== Phenaceturic acid ==

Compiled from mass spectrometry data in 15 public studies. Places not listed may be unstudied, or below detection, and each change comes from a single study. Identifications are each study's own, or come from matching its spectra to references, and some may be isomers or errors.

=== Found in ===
kidney (Mus musculus) [2 studies]
blood serum (Mus musculus) [2 studies]
blood serum (Bos indicus) [1 study]
blood plasma (Bos taurus) [1 study]
uterine fluid (Bos taurus) [1 study]
K562 cells (Homo sapiens) [1 study]
urine (Homo sapiens) [1 study]
IMR-90 cells (Homo sapiens) [1 study]
blood plasma (Mus musculus) [1 study]
liver (Mus musculus) [1 study]
lung (Mus musculus) [1 study]
cecal contents (Mus musculus with Clostridium sporogenes) [1 study]
feces (Mus musculus with Clostridium sporogenes) [1 study]
urine (Mus musculus) [1 study]
feces (Mus musculus) [1 study]
3T3-L1 cells (Mus musculus) [1 study]
CD8+ T cells (Mus musculus) [1 study]
feces (microbial community with Homo sapiens) [1 study]

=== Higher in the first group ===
fldC mutant vs wild-type Clostridium sporogenes colonization — cecal contents of germ-free Swiss Webster mice mono-colonized with Clostridium sporogenes — 41x (n=5)
fldC mutant vs wild-type Clostridium sporogenes colonization — feces of germ-free Swiss Webster mice mono-colonized with Clostridium sporogenes — 71x (n=5)
fldC mutant vs wild-type Clostridium sporogenes colonization — urine of germ-free Swiss Webster mice mono-colonized with Clostridium sporogenes — 3.2x (n=3)

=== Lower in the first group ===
high-fat diet vs normal diet — blood plasma of C57BL/6 mice — 2.8x (n=5)
4 days after weaning vs at weaning, in calm female calves — serum of Brahman calves — 2.4x (n=5)
4 days after weaning vs at weaning, in temperamental female calves — serum of Brahman calves — 3.5x (n=5)
cows with metritis vs matched cows without metritis, on the day of metritis diagnosis — uterine fluid of Holstein dairy cows — 2.3x (n=52)